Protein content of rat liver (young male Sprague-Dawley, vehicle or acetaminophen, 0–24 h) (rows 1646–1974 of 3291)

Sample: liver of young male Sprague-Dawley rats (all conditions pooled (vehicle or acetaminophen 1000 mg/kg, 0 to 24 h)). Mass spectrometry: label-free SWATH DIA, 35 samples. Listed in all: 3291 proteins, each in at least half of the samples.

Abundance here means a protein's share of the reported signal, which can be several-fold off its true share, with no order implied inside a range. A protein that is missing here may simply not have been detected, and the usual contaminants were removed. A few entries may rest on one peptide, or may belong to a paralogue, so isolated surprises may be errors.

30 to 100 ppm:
- Aars2, Alanine--tRNA ligase, mitochondrial
- Abca6, ATP-binding cassette subfamily A member 6
- Abcb4, Phosphatidylcholine translocator ABCB4
- Abce1, ATP-binding cassette subfamily E member 1
- Abcf3, ATP-binding cassette sub-family F member 3
- Abi1, Abl interactor 1
- Acot8, Acyl-coenzyme A thioesterase 8
- Acsm3, Acyl-coenzyme A synthetase ACSM3, mitochondrial
- Acss2, Propionate--CoA ligase
- Afg3l1, AFG3(ATPase family gene 3)-like 1 (S. cerevisiae)
- Aimp1, Aminoacyl tRNA synthetase complex-interacting multifunctional protein 1
- Akap17a, A-kinase-anchoring protein 17A
- Akap5, A-kinase anchor protein 5
- Akap9, A-kinase-anchoring protein 9
- Akr1c12, Aldo-keto reductase family 1, member C12
- Alcam, CD166 antigen
- Aldh16a1, Aldehyde dehydrogenase family 16 member A1
- Ambp, Protein AMBP
- Anxa11, Annexin
- Anxa7, Annexin
- Ap2a1, AP-2 complex subunit alpha
- Apoc2, Apolipoprotein C-II
- Arhgap1, Rho GTPase-activating protein 1
- Arhgef12, Rho guanine nucleotide exchange factor 12
- Arl1, ADP-ribosylation factor-like protein 1
- Asah1, Acid ceramidase
- Asns, Asparagine synthetase [glutamine-hydrolyzing]
- Asph, Aspartate-beta-hydroxylase
- Atp2a3/Atp2a1, Sarcoplasmic/endoplasmic reticulum calcium ATPase 3
- Atp5if1, ATPase inhibitor, mitochondrial
- Atp6v1b2, V-type proton ATPase subunit B, brain isoform
- Atxn10, Ataxin-10
- Bckdk, Branched-chain alpha-ketoacid dehydrogenase kinase
- Bco2, Bco2 protein
- Bid, BH3-interacting domain death agonist
- Blmh, Bleomycin hydrolase
- Bpgm, Phosphoglycerate mutase
- Brd4, Bromodomain-containing 4
- C8b, Complement component C8 beta chain
- Cab39l, Calcium-binding protein 39-like
- Cacybp, Calcyclin-binding protein
- Capg, Macrophage-capping protein
- Caprin1, Caprin-1
- Cars, Cysteinyl-tRNA synthetase
- Ccar2, Cell cycle and apoptosis regulator 2
- Ccdc22, Coiled-coil domain-containing protein 22
- Ccdc51, Mitochondrial potassium channel
- Cd1d, Antigen-presenting glycoprotein CD1d
- Cd2ap, CD2-associated protein
- Cdc40, Cell division cycle 40
- Cdv3, Protein CDV3 homolog
- Celf1, CUGBP Elav-like family member 1
- Cfl2, Cofilin 2
- Chid1, Chitinase domain-containing protein 1
- Clta, Clathrin light chain A
- Cnpy2, Canopy 2 homolog (Zebrafish)
- Coasy, Coenzyme A synthase
- Cog3, Component of oligomeric Golgi complex 3
- Col14a1, Collagen type XIV alpha 1 chain
- Cops2, COP9 signalosome complex subunit 2
- Cox17, Cytochrome C oxidase assembly protein COX17
- Cpox, Oxygen-dependent coproporphyrinogen-III oxidase, mitochondrial
- Cpped1, Serine/threonine-protein phosphatase CPPED1
- Csnk2b, Casein kinase II subunit beta
- Cstb, Cystatin-B
- Ctsl, Procathepsin L
- Cyb5r1, NADH-cytochrome b5 reductase 1
- Cyp2b2, Cytochrome P450 2B2
- Cyp2c7, Cytochrome P450 2C7
- Cyp2d4, Cytochrome P450 2D4
- Dbnl, Drebrin-like protein
- Dctn1, Dynactin subunit 1
- Ddx21, Nucleolar RNA helicase 2
- Ddx50, RNA helicase
- Ddx6, RNA helicase
- Dek, Protein DEK
- Dera, 2-deoxy-D-ribose 5-phosphate aldolase
- Dhrs7, Dehydrogenase/reductase 7
- Dhx15, RNA helicase
- Dhx58, RNA helicase
- Diaph1, Protein diaphanous homolog 1
- Dido1, Death inducer-obliterator 1
- Dimt1, rRNA adenine N(6)-methyltransferase
- Dlg3, Disks large homolog 3
- Dmd, Dystrophin
- Dnaja3, DnaJ heat shock protein family (Hsp40) member A3
- Dnajb11, DnaJ homolog subfamily B member 11
- Dnajc7, DnaJ heat shock protein family (Hsp40) member C7
- Dnm2, Dynamin-2
- Dock8, Dedicator of cytokinesis 8
- Drap1, Dr1-associated corepressor
- Drg1, Developmentally-regulated GTP-binding protein 1
- Ece1, Endothelin-converting enzyme 1
- Ehd1, EH domain-containing protein 1
- Eif2ak2, Interferon-induced, double-stranded RNA-activated protein kinase
- Eif2b4, Translation initiation factor eIF2B subunit delta
- Eif2s1, Eukaryotic translation initiation factor 2 subunit 1
- Eif2s2, Eukaryotic translation initiation factor 2 subunit beta
- Eif3g, Eukaryotic translation initiation factor 3 subunit G
- Eif3h, Eukaryotic translation initiation factor 3 subunit H
- Eif3l, Eukaryotic translation initiation factor 3, subunit 6 interacting protein
- Eif5, Eukaryotic translation initiation factor 5
- Eloa, Elongin-A
- Elp2, Elongator complex protein 2
- Emc7, ER membrane protein complex subunit 7
- Enpep, Glutamyl aminopeptidase
- Erlin2, Erlin-2
- Ewsr1, RNA-binding protein EWS-like
- Exosc10, Exosome complex component 10
- Fam136a, Protein FAM136A
- Fam160b1, Family with sequence similarity 160, member B1
- Fcgr2, Low affinity immunoglobulin gamma Fc region receptor II
- Fdft1, Squalene synthase
- Fermt2, Fermitin family member 2
- Fetub, Fetuin-B
- Fgd4, FYVE, RhoGEF and PH domain-containing protein 4
- Fis1, Mitochondrial fission 1 protein
- Fth1, Ferritin heavy chain
- Fubp1, Far upstream element-binding protein 1
- Gchfr, GTP cyclohydrolase 1 feedback regulatory protein
- Gck, Hexokinase-4
- Gls, Glutaminase kidney isoform, mitochondrial
- Gmfb, Glia maturation factor beta
- Gnai2, Guanine nucleotide-binding protein G(i) subunit alpha-2
- Golga5, Golgin subfamily A member 5
- Gorasp2, Golgi reassembly-stacking protein 2
- Gpam, Glycerol-3-phosphate acyltransferase 1, mitochondrial
- Gpd2, Glycerol-3-phosphate dehydrogenase, mitochondrial
- Gphn, Gephyrin
- Gps1, COP9 signalosome complex subunit 1
- Gusb, Beta-glucuronidase
- Hba-a3, Alpha globin
- Hcfc1, Host cell factor 1
- Hdac1, Histone deacetylase 1
- Hdgf, Hepatoma-derived growth factor
- Hnrnpul2, Heterogeneous nuclear ribonucleoprotein U-like 2
- Hrg, Histidine-rich glycoprotein
- Hspb8, Heat shock protein beta-8
- Idh3B, Isocitrate dehydrogenase [NAD] subunit beta, mitochondrial
- Idh3g, Isocitrate dehydrogenase [NAD] subunit gamma 1, mitochondrial
- Idi1, Isopentenyl-diphosphate Delta-isomerase 1
- Ifi47, Interferon gamma-inducible protein 47
- Iqsec1, IQ motif and SEC7 domain-containing protein 1
- Itga1, Integrin alpha-1
- Itih1, Inter-alpha trypsin inhibitor, heavy chain 1
- Kdsr, 3-ketodihydrosphingosine reductase
- Kpna2, Importin subunit alpha
- Kras, GTPase KRas
- Krt19, Keratin, type I cytoskeletal 19
- Lamp1, Lysosome-associated membrane glycoprotein 1
- Larp7, La-related protein 7
- Ldhd, D-lactate dehydrogenase (cytochrome)
- Lgals2, Galectin-2
- Llgl2, LLGL scribble cell polarity complex component 2
- Lmnb2, Lamin B2
- LOC100912599, NADH dehydrogenase [ubiquinone] iron-sulfur protein 6, mitochondrial
- LOC108348180, Signal recognition particle subunit SRP72
- Lpp, Lipoma-preferred partner homolog
- Lrch4, Leucine-rich repeats and calponin homology domain-containing 4
- Lss, Lanosterol synthase
- Lyrm4, LYR motif-containing 4
- Macrod1, ADP-ribose glycohydrolase MACROD1
- Man2b1, Alpha-mannosidase
- Manba, Beta-mannosidase
- Mapk3, Mitogen-activated protein kinase 3
- Mat2b, Methionine adenosyltransferase 2 subunit beta
- Mavs, Mitochondrial antiviral-signaling protein
- Mfn1, Mitofusin-1
- Mia2, MIA SH3 domain ER export factor 2
- Mindy1, Ubiquitin carboxyl-terminal hydrolase MINDY-1
- Mlkl, Mixed lineage kinase domain-like pseudokinase
- Mlxipl, Carbohydrate-responsive element-binding protein
- Mov10, RNA helicase
- Mpp6, Membrane palmitoylated protein 6
- Mrpl22, Large ribosomal subunit protein uL22m
- Mrps31, Small ribosomal subunit protein mS31
- Mrps5, Mitochondrial ribosomal protein S5
- Mrps7, Small ribosomal subunit protein uS7m
- Mt-atp8, ATP synthase F(0) complex subunit 8
- Mthfs, 5-formyltetrahydrofolate cyclo-ligase
- Mvk, Mevalonate kinase
- Mvp, Major vault protein
- Mylk, Myosin light chain kinase, smooth muscle
- Myo18a, Unconventional myosin-XVIIIa
- Nae1, NEDD8-activating enzyme E1 regulatory subunit
- Nagk, N-acetyl-D-glucosamine kinase
- Nat10, RNA cytidine acetyltransferase
- Nbas, NBAS subunit of NRZ tethering complex
- Ndst1, Bifunctional heparan sulfate N-deacetylase/N-sulfotransferase 1
- Nedd4, E3 ubiquitin-protein ligase NEDD4
- Nek9, NIMA-related kinase 9
- Nfs1, Cysteine desulfurase
- Nhlrc2, NHL repeat containing 2 (Predicted)
- Nit1, Deaminated glutathione amidase
- Nlrx1, NLR family member X1
- Nmral1, NmrA-like family domain-containing protein 1
- Nmt1, Glycylpeptide N-tetradecanoyltransferase 1
- Nolc1, Nucleolar and coiled-body phosphoprotein 1
- Nono, Non-POU domain-containing octamer-binding protein
- Nop56, NOP56 ribonucleoprotein
- Npc1, NPC intracellular cholesterol transporter 1
- Nqo1, NAD(P)H dehydrogenase [quinone] 1
- Nrbp1, Nuclear receptor binding protein
- Nsun2, NOL1/NOP2/Sun domain family member 2
- Nudt21, Cleavage and polyadenylation specificity factor subunit 5
- Nup133, Nucleoporin 133
- Ociad2, OCIA domain-containing 2
- Oxsm, 3-oxoacyl-[acyl-carrier-protein] synthase, mitochondrial
- Pafah1b1, Platelet-activating factor acetylhydrolase IB subunit alpha
- Parva, Alpha-parvin
- Pcna, Proliferating cell nuclear antigen
- Pcyox1, Prenylcysteine oxidase 1
- Pdcd5, Programmed cell death 5
- Pdk2, [Pyruvate dehydrogenase (acetyl-transferring)] kinase isozyme 2, mitochondrial
- Pdk4, [Pyruvate dehydrogenase (acetyl-transferring)] kinase isozyme 4, mitochondrial
- Peak1, Pseudopodium-enriched atypical kinase 1
- Pex1, Peroxin-1
- Pfdn2, Prefoldin subunit 2
- Pgrmc2, Membrane-associated progesterone receptor component 2
- Phactr3, Phosphatase and actin regulator 3
- Pi4ka, Phosphatidylinositol 4-kinase alpha
- Pisd, Phosphatidylserine decarboxylase proenzyme, mitochondrial
- Plxna2, Plexin A2
- Pm20d1, Peptidase M20 domain-containing 1
- Pnn, Pinin
- Ppat, Amidophosphoribosyltransferase
- Ppp2r2a, Serine/threonine-protein phosphatase 2A 55 kDa regulatory subunit B alpha isoform
- Ppp6r2, Protein phosphatase 6, regulatory subunit 2
- Prcc, Papillary renal cell carcinoma (Translocation-associated) (Predicted)
- Prkar1a, cAMP-dependent protein kinase type I-alpha regulatory subunit
- Prmt3, Protein arginine N-methyltransferase 3
- Prpf19, Pre-mRNA-processing factor 19
- Prpf3, Pre-mRNA-splicing factor 3
- Psma7, Proteasome subunit alpha type-7
- Psmc4, 26S proteasome regulatory subunit 6B
- Psmc5, 26S proteasome regulatory subunit 8
- Rab1b, Ras-related protein Rab-1B
- Rab30, RAB30, member RAS oncogene family
- Rab9a, Ras-related protein Rab-9A
- Rabep1, Rab GTPase-binding effector protein 1
- Raly, RALY heterogeneous nuclear ribonucleoprotein
- Rangap1, RAN GTPase-activating protein 1
- Rars1, Arginine--tRNA ligase, cytoplasmic
- Rbm10, RNA-binding protein 10
- Rbm15, RCG28930, isoform CRA_b
- Rbm4b, RNA-binding protein 4B
- Rc3h2, RING-type E3 ubiquitin transferase
- Rdh13, Retinol dehydrogenase 13
- RGD1305350, Similar to RIKEN cDNA 2510039O18
- Rmdn1, Regulator of microtubule dynamics protein 1
- Rnh1, Ribonuclease inhibitor
- Robo2, Roundabout guidance receptor 2
- Rock2, Rho-associated protein kinase 2
- Rps29, Small ribosomal subunit protein uS14
- RT1-A2, RT1 class I, A2
- Rundc1, RUN domain-containing 1
- Ruvbl2, RuvB-like helicase
- Sarnp, SAP domain-containing ribonucleoprotein
- Scarb1, Scavenger receptor class B member 1
- Scfd1, Sec1 family domain-containing protein 1
- Scly, Selenocysteine lyase
- Sec22b, Vesicle-trafficking protein SEC22b
- Sec23ip, RCG40648, isoform CRA_b
- Sec61b, Protein transport protein Sec61 subunit beta
- Serbp1, SERPINE1 mRNA-binding protein 1
- Serpina3m, Serine protease inhibitor A3M
- Serpinb6a, Serine (Or cysteine) peptidase inhibitor, clade B, member 6a
- Sf1, Splicing factor 1
- Sf3b2, Splicing factor 3b, subunit 2
- Sgk2, Serine/threonine-protein kinase Sgk2
- Sgpp1, Sphingosine-1-phosphate phosphatase 1
- Snrpa1, Small nuclear ribonucleoprotein polypeptide A'
- Snrpc, U1 small nuclear ribonucleoprotein C
- Snrpd3, Small nuclear ribonucleoprotein Sm D3
- Spart, Spartin
- Spcs2, Microsomal signal peptidase 25 kDa subunit
- Spr, Sepiapterin reductase
- Sqor, Sqrdl protein
- Srd5a1, 3-oxo-5-alpha-steroid 4-dehydrogenase 1
- Srr, Serine racemase
- Srrm2, Serine/arginine repetitive matrix 2
- Srsf1, Serine/arginine-rich splicing factor 1
- Srsf10, FUS interacting protein (Serine-arginine rich) 1
- Srsf2, Serine/arginine-rich splicing factor 2
- Stat2, Signal transducer and activator of transcription
- Stt3b, Dolichyl-diphosphooligosaccharide--protein glycotransferase
- Sub1, Activated RNA polymerase II transcriptional coactivator p15
- Sugp1, SURP and G-patch domain-containing protein 1
- Supt16h, FACT complex subunit
- Svil, Supervillin
- Tbca, Tubulin-specific chaperone A
- Tcerg1, Transcription elongation regulator 1
- Thoc2, THO complex subunit 2
- Thoc5, THO complex subunit 5 homolog
- Tk2, Thymidine kinase 2
- Tmem214, Transmembrane protein 214
- Tmod3, RCG25684, isoform CRA_a
- Tmsb10, Thymosin beta-10
- Tmx2, Thioredoxin-related transmembrane protein 2
- Tom1, Target of myb1 homolog (Chicken)
- Tomm40, Mitochondrial import receptor subunit TOM40 homolog
- Tor1aip1, Torsin-1A-interacting protein 1
- Tpd52l2, Tumor protein D54
- Tpm4, Tropomyosin alpha-4 chain
- Trappc3, Trafficking protein particle complex subunit 3
- Trim28, Transcription intermediary factor 1-beta
- Tsr1, RCG34104, isoform CRA_a
- Ttc38, Tetratricopeptide repeat protein 38
- Txndc5, Thioredoxin domain-containing protein 5
- Txnrd2, Thioredoxin reductase 2, mitochondrial
- U2af2, U2 snRNP auxiliary factor large subunit
- Ube2z, Ubiquitin-conjugating enzyme E2 Z
- Ubqln1, Ubiquilin-1
- Ubqln2, Ubiquilin 2
- Ubtf, Nucleolar transcription factor 1
- Ugt2a3, UDP-glucuronosyltransferase
- Utp6, UTP6 small subunit processome component
- Vapb, Vesicle-associated membrane protein-associated protein B
- Washc2, WASH complex subunit 2
- Washc5, WASH complex subunit 5
- Wdr11, WD repeat domain 11
- Wdr13, WD repeat domain 13
- Xrcc1, DNA repair protein XRCC1
- Yars2, Tyrosine--tRNA ligase, mitochondrial
- Ywhah, 14-3-3 protein eta
- Ywhaq, 14-3-3 protein theta
- Zadh2, Zinc-binding alcohol dehydrogenase, domain-containing 2
- Zcchc14, Zinc finger CCHC-type-containing 14
- Zfr, Zinc finger RNA-binding protein